**Mus musculus Ptprg (Receptor-type tyrosine-protein phosphatase gamma)**

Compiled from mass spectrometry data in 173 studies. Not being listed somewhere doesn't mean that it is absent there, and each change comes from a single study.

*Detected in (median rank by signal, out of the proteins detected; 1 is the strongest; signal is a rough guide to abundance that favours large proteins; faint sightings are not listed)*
blood plasma: #360 of 960 (7 studies, 270 to 450)
cerebrospinal fluid: #540 of 1800 (5 studies, 380 to 660)
amniotic fluid: #340 of 530 (1 study)
ascites: #560 of 1500 (2 studies, 460 to 670)
blood serum: #460 of 840 (3 studies, 350 to 490)
cardiomyocytes: #1600 of 5500 (1 study)
urine: #1000 of 2000 (1 study)
cerebral microvessels: #1100 of 2300 (1 study)
hippocampal neurons: #2100 of 7300 (2 studies, 1800 to 2400)
bronchoalveolar lavage fluid: #1100 of 1900 (2 studies, 690 to 1500)
kidney glomerulus: #2600 of 8800 (1 study)
podocytes: #2400 of 7400 (1 study)
calvaria: #1900 of 4600 (1 study)
gonadal adipose tissue: #2600 of 6400 (1 study)
spinal cord: #2400 of 5400 (2 studies, 250 to 4500)
nucleus accumbens: #2400 of 5400 (1 study)
blood myeloid cells: #2600 of 6000 (1 study)
epididymal white adipose tissue: #2800 of 6700 (2 studies, 2500 to 3000)
NIH-3T3 cells: #2600 of 5700 (1 study)
hepatoma cells: #3200 of 8600 (1 study)
skin fibroblasts: #2600 of 5400 (1 study)
lung: #2800 of 6400 (12 studies, middle half 2100 to 3400)
brain endothelial cells: #2500 of 4900 (4 studies, 1600 to 3600)
striatum: #3100 of 7700 (2 studies, 2800 to 3400)
muscle stem cells: #3000 of 6900 (1 study)
glomeruli: #3500 of 9700 (1 study)
large intestine: #3100 of 7300 (1 study)
subcutaneous adipose tissue: #3400 of 8700 (1 study)
gonadal white adipocytes: #3300 of 7600 (1 study)
glomerulus: #3000 of 6200 (2 studies, 1800 to 4100)
hippocampus: #2800 of 5500 (19 studies, middle half 2500 to 3100)
glomerular endothelial cells: #2400 of 4000 (1 study)
pancreatic islets: #3600 of 8500 (2 studies, 1800 to 5400)
cerebral cortex: #3200 of 6500 (8 studies, middle half 2200 to 3600)
brain: #3200 of 6600 (22 studies, middle half 2900 to 3900)
thalamus: #3700 of 8800 (1 study)
cortical neurons: #3200 of 6000 (3 studies, 2300 to 5400)
cortico-hippocampal neurons: #2600 of 3800 (1 study)
visceral adipose tissue: #4000 of 8700 (1 study)
ovary: #3600 of 6900 (2 studies, 3100 to 4000)
prefrontal cortex: #3500 of 6200 (3 studies, 3300 to 4000)
brown adipose tissue: #3500 of 6000 (4 studies, 1500 to 4200)
subcutaneous white adipose tissue: #3500 of 6100 (3 studies, 2800 to 3600)
dorsal root ganglion: #4200 of 8800 (2 studies, 3900 to 4500)
forebrain: #3900 of 7600 (1 study)
kidney: #3700 of 6600 (13 studies, middle half 3300 to 4200)
heart: #3400 of 5600 (2 studies, 2800 to 3900)
colon epithelial cells: #3900 of 7300 (2 studies, 3600 to 4200)
primary neurons: #4400 of 9200 (1 study)
cortex: #3800 of 6700 (1 study)
lung fibroblasts: #4100 of 7100 (1 study)
embryonic fibroblasts: #4500 of 8800 (3 studies, 4400 to 5700)
hypothalamus: #4100 of 7100 (3 studies, 3700 to 4200)
liver: #4400 of 7800 (11 studies, middle half 2800 to 5200)
tenocytes: #3900 of 6200 (1 study)
kidney tubules: #3900 of 6100 (2 studies, 3800 to 3900)
mast cells: #4200 of 6600 (1 study)
stomach: #4600 of 7700 (2 studies, 3600 to 5600)
distal colon: #4000 of 6000 (1 study)
cerebellum: #4300 of 6600 (3 studies, 3900 to 4400)
retina: #4700 of 7700 (1 study)
anterior presomitic mesoderm: #4800 of 7500 (1 study)
adipose tissue: #4500 of 6500 (1 study)
posterior presomitic mesoderm: #5000 of 7800 (1 study)
somites: #4900 of 7500 (1 study)
intestine: #5000 of 7800 (2 studies, 4700 to 5400)
fibroblasts: #5100 of 7900 (1 study)
thoracic aorta: #5100 of 7900 (1 study)
testis: #5700 of 9600 (2 studies, 5100 to 6300)
MIN6 cells: #5400 of 8300 (1 study)
colon: #5900 of 8800 (3 studies, 3100 to 6900)

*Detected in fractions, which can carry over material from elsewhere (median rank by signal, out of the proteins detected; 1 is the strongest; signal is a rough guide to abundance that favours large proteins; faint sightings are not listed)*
embryonic stem cells, cell surface: #170 of 1000 (1 study)
8661 pancreatic cancer cells, culture medium: #480 of 2600 (1 study)
9091 pancreatic cancer cells, culture medium: #570 of 2700 (1 study)
reprogrammed hepatocytes, culture medium: #470 of 1700 (1 study)
dermal microvascular endothelial cells, extracellular vesicles: #700 of 3300 (1 study)
gonadal white adipocytes, culture medium: #1300 of 6900 (1 study)
hippocampus, synaptosomes: #2300 of 8100 (1 study)
cerebral cortex, synaptoneurosomes: #2500 of 8600 (1 study)

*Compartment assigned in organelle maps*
plasma membrane: E14TG2a cells

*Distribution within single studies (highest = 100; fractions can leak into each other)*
liver 100, lung 62, brain 44, gonadal adipose tissue 43, down to small intestine 18
dorsal spinal cord 100, paw skin 64, dorsal root ganglion 52, sciatic nerve 27
fractions of neural stem cells: nucleus 100, whole 64, cytosol 42
hippocampus 100, olfactory bulb 86, frontal cortex 77, tectum 63, down to cerebellum 33

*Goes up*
Dmxl1 and Dmxl2 double knockout vs control sgRNA [conditioned Opti-MEM medium (secretome) of doxycycline-induced Cas9 mouse embryonic fibroblasts]: 3.9-fold (n=5)
high-fat diet-induced obesity vs chow-fed control [inguinal white adipose tissue of adult male C57BL/6J mice]: 2.4-fold (n=5)
IL-4 vs untreated [cultured primary mouse mast cells]: 2.2-fold (n=4)
IgE and IL-4 vs untreated [cultured primary mouse mast cells]: 2.4-fold (n=4)
IL-4 and IL-33 vs untreated [cultured primary mouse mast cells]: 1.9-fold (n=4)
IgE, IL-4 and IL-33 vs untreated [cultured primary mouse mast cells]: 1.8-fold (n=4)
postnatal day 15 vs day 10 [oocytes isolated from mouse ovaries]: 2.1-fold (n=6)

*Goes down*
day 17 vs day 15 [amniotic fluid of mouse fetuses]: 5.5-fold (n=3)
HFpEF model (high-fat diet plus angiotensin II, vehicle) vs sham control on chow [blood plasma of aged female C57BL/6J mice]: 1.7-fold (n=6)
5 days after Trypanosoma brucei brucei infection vs before infection, in haptoglobin-knockout mice [blood plasma of haptoglobin-knockout mice]: 2.1-fold (n=4)
12 days after Trypanosoma brucei brucei infection vs before infection, in control Black mice [blood plasma of C57BL/6 (Black) mice]: 2.3-fold (n=3)
12 days after Trypanosoma brucei brucei infection vs before infection, in haptoglobin-knockout mice [blood plasma of haptoglobin-knockout mice]: 2.2-fold (n=3)
A30P alpha-synuclein transgenic vs wild type, at 18 months of age [cerebrospinal fluid of mice]: 1.5-fold (n=6)
DSS colitis day 80 vs healthy [decellularized extracellular matrix of colon from mice]: 2.9-fold (n=5)
day 3 vs day 0 of reprogramming, CYLD-deficient [mouse embryonic fibroblasts and early iPSC colonies during reprogramming with Yamanaka factors]: 1.6-fold (n=3)
4F mini-oocytes (day 21) vs in vivo fully grown oocytes [oocyte-like cells (mini-oocytes) induced in culture from mouse embryonic stem cells vs fully grown oocytes collected from ovaries of mice]: 3.3-fold (n=3)
8F mini-oocytes (day 21) vs in vivo fully grown oocytes [oocyte-like cells (mini-oocytes) induced in culture from mouse embryonic stem cells vs fully grown oocytes collected from ovaries of mice]: quantified only in In vivo oocytes (n=3)
BB94 vs DMSO [conditioned medium of cultured pancreatic cancer cells derived from KPCP mouse tumors]: 4.1-fold (n=3)
24 h 2D culture of primary hepatocytes vs whole liver [primary hepatocytes isolated from liver of adult male C57BL/6NTac mice and 2D-cultured vs liver of adult male C57BL/6NTac mice]: quantified only in Liver (n=8)
dietary restriction vs ad libitum feeding [small intestinal crypts of young mice]: 3.2-fold (n=4)

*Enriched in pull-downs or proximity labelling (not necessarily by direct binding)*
anti-IgLON5 antibody-induced IgLON5 cluster proximity labeling vs control IgG labeling [primary hippocampal neurons from wild-type neonatal mice cultured to DIV12, biotinylated by antibody-guided proximity labeling]: 4.3-fold (n=4)

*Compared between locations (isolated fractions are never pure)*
isolated brain endothelial cells vs full brain tissue [Mus musculus]: 6.3-fold higher (n=4)
cerebellum vs frontal cortex [Mus musculus]: 2.3-fold lower (n=8)
dorsal spinal cord vs dorsal root ganglia [Mus musculus]: 1.9-fold higher (n=6)
lung vs liver, ZT7 [Mus musculus nuclear extract]: 8.4-fold higher (n=3)
lung vs liver, ZT10 [Mus musculus nuclear extract]: 8-fold higher (n=3)
nucleus vs whole cell input [mouse neural stem cells]: 1.6-fold higher (n=4)
nucleus vs cytosol [mouse neural stem cells]: 2.3-fold higher (n=4)
podocytes vs endothelial cells [Mus musculus]: quantified only in endothelial (n=5)

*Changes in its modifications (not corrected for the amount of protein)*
T653 O-GalNAc glycosylation (Q05909): Galnt3 knockout vs wild type [submandibular gland of six-month-old female mice]: 1.7-fold lower (n=2)
Y1161 phosphotyrosine (Q05909): Fgfr2 lacking exon 18 vs full-length Fgfr2 [mouse NMuMG mammary epithelial cells stably expressing the indicated construct]: 2.6-fold higher (n=3)